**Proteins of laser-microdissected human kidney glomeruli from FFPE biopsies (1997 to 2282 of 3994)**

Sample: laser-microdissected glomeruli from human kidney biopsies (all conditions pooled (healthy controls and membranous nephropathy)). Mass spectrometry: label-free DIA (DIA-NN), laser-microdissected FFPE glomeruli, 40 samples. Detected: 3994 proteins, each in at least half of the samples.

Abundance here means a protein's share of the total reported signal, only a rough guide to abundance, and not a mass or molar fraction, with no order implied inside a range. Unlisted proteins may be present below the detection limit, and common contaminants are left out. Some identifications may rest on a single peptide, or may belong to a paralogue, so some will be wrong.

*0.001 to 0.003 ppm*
ABCE1
ABRAXAS2
ACE
ACOT7
ACP2
ADH1B
ADK
ADPGK
ADSS1
ADSS2
AFAP1L2
AFDN
AHSA1
ALDH18A1
ALDOC
ALS2CL
ANKS1A
ANP32E
AP3S1
ARFGEF1
ARHGEF6
ARMCX1
ARRDC1
ASRGL1
ATL3
ATP13A1
ATP1B3
ATP2A3
BZW1
C1orf198
CAD
CALHM5
CAMP
CAP2
CCDC47
CD2BP2
CD99
CDH5
CDHR2
CDHR5
CDIPT
CDKN1B
CDKN1C
CFB
CLASP2
CLNS1A
CLYBL
CNNM3
COG4
COMMD3
COPG2
COPS5
CPPED1
CPSF3
CROCC
CTDSPL
CTSH
CUL3
CYBRD1
DAAM2
DCTN5
DES
DHRS7
DHTKD1
DKC1
DMBT1
DMKN
DOCK6
DOCK9
DOLK
DPP6
DPP7
DUT
ECHDC3
EFHD2
EFR3A
EIF2AK2
EIPR1
ELP3
ENAH
EVL
F2
FAM120C
FBXO21
FDXR
FECH
FKBP15
FN3KRP
FNTA
FXR2
FXYD1
GALE
GALT
GAPVD1
GBE1
GJA5
GLB1
GLRX3
GLUL
GNG12
GPHN
GRIPAP1
GSDMA
GTF3C2
HACD3
HECW2
HEXA
HIP1
HLA-DRA
HMGA1
HNRNPA1
HNRNPF
HNRNPH2
HS1BP3
HSDL2
IDE
INSR
IPO4
IPO5
IRF2BP2
ITGB5
ITSN2
IVL
JAM3
KDM1A
KHDRBS1
L3HYPDH
LARS2
LBR
LCMT1
LGALS3
LLGL1
LYPLAL1
MAGT1
MAN2A2
MAP2K2
MAP6
MARCKSL1
MATN2
MBOAT7
MESD
METAP1
METTL7A
METTL7B
MMS19
MPI
MRPL1
MRPL13
MRPL15
MRPL22
MRPL34
MRPL38
MRPL45
MRPL50
MRPS15
MRPS23
MTM1
NAP1L4
NBAS
NDUFS5
NEDD8
NFKB1
NRBP2
NRP1
NTN4
NUDT16L1
NUDT21
NUP133
OGFR
OPA1
OSBP
OXCT1
OXSR1
PARD6G
PARP4
PCBD2
PCNP
PEX11B
PGM2L1
PLBD2
PLEKHF2
PLIN3
PLOD1
PMM2
PMPCA
PNPLA6
POLR2A
POLR2H
PPIE
PPIH
PPIL3
PPL
PRG2
PRKAR2B
PRMT5
PRPF3
PRXL2A
PSMC5
PSMD4
PSMD6
PSMD7
PTER
PTPN14
PXN
RAB2A
RABEP2
RAD21
RAP1GDS1
RBBP4
RBM47
RBMX
RBP1
RDH14
RHOT2
RNASET2
RNF214
RTCA
RTRAF
RUFY1
RUSF1
SARDH
SCAMP3
SCLY
SDCBP
SEC24B
SEPTIN10
SERPINB8
SFN
SGSH
SH3GL1
SH3GLB1
SHANK3
SHPK
SIRT3
SLC12A9
SLC25A12
SLC30A7
SLC30A9
SLC35B2
SLC44A1
SMAP2
SMARCA2
SPART
SPTBN2
SRPRA
STAG1
STAT6
STRIP1
STS
SURF4
SWAP70
SYNE3
SYNM
TACO1
TANC1
TBC1D15
TBK1
TBL3
TFAM
TINAG
TLR3
TMEM33
TMPPE
TNFAIP2
TNPO2
TOLLIP
TOMM40
TPMT
TRAPPC1
TRAPPC10
TSPAN9
TUBGCP3
TXNRD2
UBE4A
UBQLN2
UCHL3
UFL1
UGDH
VCAN
VPS18
VPS51
VPS8
WDR82
WFS1
WRNIP1
XRN1